## Lipid composition of human 22Rv1 prostate cancer cells by positive-mode LC-MS

22Rv1 is a human prostate cancer cell line that grows without androgens and is used as a model of castration-resistant disease. These are the control cells from a study of THEM6, a thioesterase-family protein at the endoplasmic reticulum membrane that helps set cellular levels of ether lipids. Lipids were extracted directly from culture plates in a single-phase butanol–methanol mixture and measured by reversed-phase LC-MS in positive ion mode.

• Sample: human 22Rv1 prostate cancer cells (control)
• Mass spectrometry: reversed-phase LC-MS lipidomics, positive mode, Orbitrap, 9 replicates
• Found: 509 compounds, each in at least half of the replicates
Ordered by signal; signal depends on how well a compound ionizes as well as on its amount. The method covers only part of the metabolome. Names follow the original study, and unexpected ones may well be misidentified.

• PC 34:1
• PC 36:2
• PC 32:1
• PC 34:2
• PC 36:1
• SM 34:1;O2
• PC 32:0
• PC 30:0
• TG 52:2
• PE 36:2
• PC 36:3
• SM 42:2;O2
• PC 38:2
• PC O-32:1
• PC O-34:1
• TG 50:1
• PC 35:1
• PC O-34:2
• PC 38:3
• TG 54:3
• SM 42:1;O2
• TG 50:2
• PC 32:2
• SM 36:1;O2
• PE 36:1
• PC 38:4
• PC 33:1
• TG 52:1
• PC O-36:2
• TG 54:2
• TG 52:3
• PI 36:1
• PC 36:4
• PC O-32:0
• TG 48:1
• PC 34:0
• PC 33:0
• PE P-34:1
• PE 38:4
• PC 30:1
• PC 35:2
• SM 34:0
• PC 31:0
• PC P-32:1
• PC 38:5
• PE 34:1
• PE P-36:2
• PI 36:2
• PC O-36:3
• SM 40:1;O2
• PI 38:3
• PC O-38:4
• PC O-34:3
• PC 37:2
• TG 48:0
• SM 34:2;O2
• SM 42:3;O2
• TG 50:0
• PE 34:2
• TG 46:1
• PC O-38:5
• TG 48:2
• PE P-36:1
• TG 56:3
• PC O-30:0
• PC 34:3
• PC 38:6
• PC 38:1
• SM 36:2;O2
• PC 28:0
• TG 50:3
• TG 16:1_16:1_16:1
• PC O-36:1
• PC 40:6
• PC 33:2
• PE 38:3
• PE P-38:4
• PC O-34:0
• LPC 16:0
• PC O-36:4
• PE P-36:4
• PC 40:4
• PC 40:5
• PI 38:4
• TG 46:0
• PC 37:1
• SM 32:1;O2
• PC 40:2
• TG 54:4
• PE 38:2
• PE P-38:5
• PC 40:3
• TG 54:1
• TG 56:2
• SM 40:2;O2
• TG 51:2
• TG 53:2
• PC O-30:1
• PE 38:5
• PE 36:3
• SM 33:1;O2
• PE P-36:3
• PC 37:3
• LPC 18:1
• PC 31:1
• SM 41:1;O2
• TG 51:1
• PE P-32:1
• TG 58:2
• HexCer 42:2;O2
• SM 44:2;O2
• PE P-34:2
• TG 56:4
• TG 49:1
• PC 40:7
• TG 60:2
• PC 35:0
• PE P-38:3
• PC 42:2
• PE 40:6
• SM 36:0;O2
• PC O-38:6
• PC 42:1
• TG 47:0
• PC O-33:0
• SM 41:2;O2
• TG 58:3
• TG 60:3
• PC O-28:0
• PC O-38:3
• PC 36:5
• PC 35:3
• LPC 18:0
• TG 58:1
• SM 38:1;O2
• SM 42:0;O2
• PC 31:2
• PE 40:5
• HexCer 42:1;O2
• PC O-33:1
• TG 47:1
• PI 32:0
• TG 56:1
• PE 36:4
• SM 44:1;O2
• PE 32:1
• PC 40:1
• TG 44:0
• SM 35:1;O2
• TG 52:0
• PC 44:2
• PC O-40:2
• TG 17:1_18:1_18:1
• TG 46:2
• PE 40:7
• TG 49:2
• TG P-52:1
• PE P-38:6
• PC O-31:0
• TG 48:3
• TG P-50:0
• HexCer 42:3;O2
• SM 43:2;O2
• PC 29:0
• TG 53:1
• TG 52:4
• TG 49:0
• PC 35:4
• TG 54:5
• TG 60:1
• SM 40:0;O2
• PI 36:3
• PC 42:3
• TG 44:1
• TG 62:3
• PC 37:4
• PC O-40:6
• TG P-50:1
• PE P-38:2
• TG 62:2
• PE P-40:5
• PE 36:5
• PC O-38:1
• TG 51:3
• PC O-36:5
• TG 17:1_18:2_18:1
• PC O-38:2
• TG 47:2
• PE P-40:6
• PC O-35:2
• TG 58:4
• PE P-40:7
• PE 35:1
• PC 37:6
• SM 43:1;O2
• PC 44:1
• PE 40:4
• PC 39:3
• PI 38:5
• PI 34:1
• TG 45:1
• SM 32:0;O2
• TG P-52:0
• DG 18:1_18:1
• PE P-38:1
• TG 45:0
• PE 40:2
• PC 36:0
• PC O-40:1
• TG 55:2
• DG 16:0_18:1
• PC O-40:4
• PI 40:4
• PE 37:2
• PC 39:2
• PE 38:6
• PC O-40:3
• LPC 16:1
• SM 38:0;O2
• PE P-40:4
• PC O-35:1
• TG 14:0_16:1_16:1
• PC P-40:6
• PC 34:4
• PC O-40:5
• TG 51:0
• TG 56:5
• PE 42:1
• PE 38:1
• TG 49:3
• HexCer 34:1;O2
• PC 44:4
• TG P-48:0
• PC 39:4
• TG 16:0_18:0_18:0
• PC 42:4
• LPE 18:1
• PC 44:3
• PC O-42:2
• PE P-35:1
• PE 32:2
• TG 56:0
• PC 40:0
• PE 42:2
• HexCer 40:2;O2
• SM 44:3;O2
• PC 46:2
• PC P-34:1
• HexCer 40:1;O2
• PC 42:6
• PC O-36:0
• TG P-52:2
• Cer 42:1;O2
• TG 64:3
• PC O-31:1
• TG P-54:1
• PC P-28:0
• TG 18:1_18:1_26:2
• TG 54:0
• PE 34:3
• PE P-40:2
• TG 18:1_20:2_26:1
• TG 42:0
• PE P-33:1
• TG 16:1_16:1_18:2
• PC 42:5
• TG 58:0
• PI 38:2
• TG P-54:2
• PC 39:1
• PC O-38:0
• PE 40:1
• PC 29:1
• SM 42:4;O2
• PC 46:1
• PC 37:7
• PE P-36:5
• TG 62:1
• PC 42:0
• Cer 36:2;O2
• HexCer 44:2;O2
• TG 58:5
• PE 42:5
• TG 17:0_18:1_24:1
• PC 42:7
• PE 33:1
• PE P-35:2
• PC 37:5
• TG 66:3
• PE P-34:0
• PC 39:5
• PC 38:7
• TG 16:0_24:1_26:1
• TG 18:1_18:1_20:4
• TG 57:1
• TG 55:1
• TG 15:1_16:1_16:1
• TG 43:0
• PC O-35:0
• PE 34:0
• TG P-56:1
• SM 39:1;O2
• TG 52:5
• SM 43:3;O2
• LPE 20:4
• PE P-32:0
• PE 40:8
• PC O-42:4
• TG 54:6
• PC P-40:7
• PC 41:2
• PC 48:2
• TG 45:2
• LPE 18:0
• PE P-40:1
• TG 59:1
• DG 36:1
• TG O-16:0_16:0_16:0
• LPC 20:1
• PE 44:4
• TG 53:0
• PE 34:4
• TG 68:3
• PE 32:0
• TG 44:2
• TG 17:1_18:1_24:1
• PI 34:2
• PE 44:5
• HexCer 44:1;O2
• PE P-40:3
• PC O-42:5
• TG 61:2
• PC 46:3
• HexCer 36:1;O2
• LPC 14:0
• DG 32:1
• SM 41:0;O2
• TG P-51:0
• PI 40:6
• PE 37:3
• PC 46:4
• DG 16:0_16:0
• PE 44:2
• PE 40:3
• PE 35:2
• Cer 42:3;O2
• PC 36:6
• TG 60:0
• PC 38:0
• DG 18:2_18:1
• TG 42:1
• SM 35:2;O2
• TG 46:3
• PE 42:3
• TG 18:0_18:0_18:0
• HexCer 41:1;O2
• SM 44:0;O2
• DG 16:1_18:1
• TG 57:0
• PE P-34:3
• SM 38:2;O2
• PC 43:2
• PC 41:1
• Cer 37:1;O2
• TG 15:0_16:0_24:0
• CE 20:4
• LPC 18:2
• PC 44:5
• PC 46:5
• PC O-44:4
• SM 37:1;O2
• TG 40:0
• Cer 44:2;O2
• PE 39:4
• PC O-42:6
• SM 36:3;O2
• TG 43:1
• PI 42:9
• TG 64:1
• SM 41:3;O2
• DG 34:2
• PC 37:0
• SM 33:2;O2
• PE 35:0
• TG P-51:1
• PC 39:6
• CE 18:1
• PC O-29:0
• LPE 16:1
• PC P-34:4
• TG 14:1_15:0_16:1
• TG 68:2
• SM 33:0;O2
• SM 31:1;O2
• DG 16:0_18:0
• PC 40:8
• TG O-16:0_14:0_16:0
• CE 22:6
• PC 41:3
• PE 44:1
• Cer 35:1;O2
• PC P-36:5
• TG 17:0_18:1_26:0
• Cer 41:2;O2
• PE P-42:5
• TG O-52:0
• PC P-32:2
• LPC 24:0
• PC P-42:6
• PC 44:0
• HexCer 38:1;O2
• LPC 17:0
• TG 18:1_26:1_26:1
• PC 28:1
• PC 43:1
• Cer 34:2;O2
• TG 16:0_17:0_26:0
• PC 50:3
• HexCer 43:1;O2
• PC 34:5
• LPC 26:1
• PC P-38:6
• PE 33:0
• SM 44:4;O2
• PC 26:0
• PC 48:3
• LPC 24:1
• LPC 20:3
• TG 14:0_15:0_16:1
• PI 32:1
• PE 42:4
• DG 14:0_16:0
• DG 42:1
• TG 66:1
• LPE 22:5
• DG 16:1_16:0
• LPE 24:0
• DG 38:1
• PC 45:2
• PC O-34:4
• PE 30:0
• LPE 16:0
• LPC 20:0
• PC 44:6
• CE 18:2
• PE 34:5
• HexCer 36:2;O2
• LPC 20:2
• DG 42:2
• PC 44:7
• PC 46:6
• PE 30:1
• PE P-35:0
• PC 47:2
• DG 16:0_24:1
• PC 41:4
• PC 46:7
• LPC 20:4
• PI 40:3
• HexCer 40:3;O2
• DG 40:2
• PE 42:8
• TG 62:0
• TG 70:2
• PE P-30:0
• PC 42:9
• DG 16:0_24:0
• SM 43:0;O2
• PC 42:8
• TG O-16:0_16:0_26:0
• TG 62:4
• PI 40:5
• PE P-36:0
• PC 45:1
• HexCer 38:2;O2
• PC 41:0
• PE 41:1
• DG 36:0
• PE 46:5
• CAR 16:0
• CAR 14:0
• PI 35:1
• LPC 22:0
• DG 16:0_26:0
• TG 68:1
• PE 43:2
• DG 18:1_26:1
• PE 31:1
• CE 20:2
• PC 39:8
• LPE 24:1
• PE 42:6
• DG 16:0_26:1
• PE 43:1
• CE 26:2
• PC O-37:0
• CE 26:1
• DG 18:1_26:0
• CAR 18:0
• PI 36:4
• PC 49:2
• PC 39:0
• PC 47:1
• LPE 22:0
• Cer 40:2;O2
• PE 46:2
• PE 42:7
• Cer 38:2;O2
• PC 43:0

Phosphatidylcholines lead the list, with PC 34:1 and PC 36:2 the strongest signals, and sphingomyelin SM 34:1;O2 and triglycerides such as TG 52:2 also rank highly. Ether-linked PCs (PC O-32:1, PC O-34:1, PC O-34:2) rank within the top twenty, the lipid family that THEM6 is reported to regulate. Positive-mode ionization strongly favours choline-containing lipids, so intensities are not comparable across lipid classes.